**ychF, Ribosome-binding ATPase YchF, Escherichia coli**

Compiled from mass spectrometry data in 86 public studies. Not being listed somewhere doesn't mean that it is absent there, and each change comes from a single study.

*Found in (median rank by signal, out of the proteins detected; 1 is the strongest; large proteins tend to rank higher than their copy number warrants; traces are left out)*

- cultured cells (Escherichia coli with Escherichia virus T7); #160 of 2700 (1 study)
- cultured cells; #310 of 1600 (69 studies, middle half 240 to 380)
- cultured cells (Escherichia coli with Escherichia phage hildybeyeler); #380 of 2400 (1 study)
- biofilm; #380 of 2100 (2 studies, 340 to 410)
- adhered cells; #280 of 1000 (1 study)
- cultured cells (Escherichia coli with Piromyces finnis); #370 of 1600 (1 study)
- cultured cells (Escherichia coli with Eggerthella lenta); #340 of 1300 (1 study)
- SNU-C5 cells (Homo sapiens with Escherichia coli); #4800 of 9100 (1 study)

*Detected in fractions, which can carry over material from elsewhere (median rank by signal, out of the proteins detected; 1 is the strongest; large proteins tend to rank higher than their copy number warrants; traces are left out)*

- cultured cells, ribosomes; #130 of 660 (1 study)
- cultured cells, 30S ribosomal particles; #190 of 1000 (1 study)
- cultured cells, Tris-soluble fraction; #180 of 830 (1 study)
- cultured cells, 20S particles; #210 of 1100 (1 study)
- cultured cells, soluble fraction; #280 of 2100 (1 study)
- culture medium (Escherichia phage lambda with Escherichia coli); #260 of 1500 (1 study)
- cultured cells, inclusion bodies; #290 of 1100 (1 study)
- cultured cells, OOPS interphase; #290 of 1100 (1 study)
- cultured cells, protein aggregates; #450 of 2400 (1 study)
- cultured cells, membrane vesicles, gradient fraction 10; #330 of 1100 (1 study)
- cultured cells, membrane vesicles; #390 of 1500 (1 study)
- cultured cells, membranes; #360 of 1300 (1 study)
- cultured cells, membrane vesicles, gradient fraction 8; #470 of 2000 (1 study)
- cultured cells, insoluble fraction; #470 of 1900 (3 studies, 220 to 560)
- cultured cells, membrane vesicles, gradient fraction 11; #510 of 1900 (1 study)

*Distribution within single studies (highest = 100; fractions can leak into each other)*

- fractions of cultured cells: membrane vesicles 100, membrane vesicles, gradient fraction 8 100, membrane vesicles, gradient fraction 11 90, membrane vesicles, gradient fraction 10 83, down to membrane vesicles, gradient fraction 3 41
- fractions of cultured cells: Tris-soluble fraction 100, Tris/SDS-soluble fraction 5

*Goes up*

- 45 min outgrowth vs stationary phase (0 min) [Escherichia coli K-12 cells growing in LB]: 2× (n=2)
- 90 min outgrowth vs stationary phase (0 min) [Escherichia coli K-12 cells growing in LB]: 2.8× (n=2)
- exponential phase vs lag phase [OOPS interphase (protein-RNA adducts) from UV-cross-linked Escherichia coli K-12 DH5α cells grown in M9LB medium]: 1.4× (n=3)
- hfq deletion vs wild type [Escherichia coli K-12 MG1655 cells grown in Gutnick minimal medium and nitrogen-starved for 24 h]: 1.4× (n=3)
- corramycin (0.125x MIC) vs DMSO [Escherichia coli ATCC 25922 cells grown in LB to early stationary phase]: 1.6× (n=4)
- evolved K4Me2 vs K4e parental strain [engineered formatotrophic Escherichia coli K4 strains]: 1.7× (n=3)
- ychF deletion complemented with YchF vs ychF deletion [crude ribosome preparations from Escherichia coli]: quantified only in ΔychF + YchF (n=3)

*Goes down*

- periplasmic hGH production (DsbA signal peptide) vs empty vector [Escherichia coli W3110 Δrha cells carrying a rhamnose-inducible expression vector, grown in LB]: 1.5× (n=3)
- sdsR deletion vs wild type [Escherichia coli K-12 MG1655 cells grown in Gutnick minimal medium and nitrogen-starved for 24 h]: 1.6× (n=3)

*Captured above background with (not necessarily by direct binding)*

- probe A-PM-P2 50 µM vs DMSO [probe-labelled Escherichia coli K-12 cells, avidin pull-down]: 2.3× (n=4)
- phosphohistidine analog probe pull-down vs methyl control probe pull-down [photoaffinity probe streptavidin pull-downs from Escherichia coli K-12 lysate]: 2.1× (n=3)

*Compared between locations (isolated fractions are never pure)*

- Tris/SDS-soluble fraction vs Tris-soluble fraction [Escherichia coli K-12 MG1655 cells grown in LB to early stationary phase]: 15× lower (n=3)
- outer membrane vesicles vs parent whole bacteria [Escherichia coli cultured cells]: 18× higher (n=3)